# MAP2K4 – mitogen-activated protein kinase kinase 4, Sus scrofa [F1SS51]

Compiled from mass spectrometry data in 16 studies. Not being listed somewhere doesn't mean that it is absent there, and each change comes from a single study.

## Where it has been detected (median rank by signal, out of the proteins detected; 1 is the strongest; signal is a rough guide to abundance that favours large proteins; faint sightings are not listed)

• artery — #250 of 2100 (1 study)
• cerebral cortex — #790 of 4600 (1 study)
• caudate nucleus — #1200 of 5100 (1 study)
• pancreatic ductal organoids — #2300 of 8300 (1 study)
• skeletal muscle — #1500 of 3000 (1 study)
• right atrium — #2200 of 5200 (1 study)
• IPEC-J2 cells — #1400 of 2000 (1 study)
• IPEC-J2 cells (Sus scrofa with Salmonella enterica) — #1400 of 2100 (1 study)
• left ventricle — #2300 of 5000 (1 study)
• left atrium — #2400 of 5200 (1 study)
• right ventricle — #2500 of 5000 (1 study)
• jejunum — #2100 of 3500 (1 study)
• heart left ventricle — #2100 of 3500 (1 study)
• kidney — #2100 of 3300 (1 study)
• liver — #2800 of 5600 (1 study)
• distal colon — #2200 of 3200 (1 study)
• longissimus dorsi muscle — #2800 of 5100 (1 study)
• pituitary gland — #3200 of 6400 (1 study)
• pancreas — #3200 of 6500 (2 studies, 2900 to 3600)
• lung — #3300 of 6100 (1 study)
• granulosa cells — #2900 of 4300 (1 study)

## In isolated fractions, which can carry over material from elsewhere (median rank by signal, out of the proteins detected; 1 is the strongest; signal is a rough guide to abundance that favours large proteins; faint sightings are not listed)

• artery, decellularized extracellular matrix — #410 of 2400 (1 study)

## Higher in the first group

• longissimus dorsi muscle of large-body Lijiang pigs | 6 months vs 0 months old, large-body Lijiang pigs | 2.4x (n=3)
• longissimus dorsi muscle of small-body Lijiang pigs | 6 months vs 0 months old, small-body Lijiang pigs | 2.5x (n=3)

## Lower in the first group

• skeletal muscle (tibialis cranialis) of 3.5-month-old pigs | Duchenne muscular dystrophy model (DMD exon 52 deletion) vs wild type | 1.5x (n=3)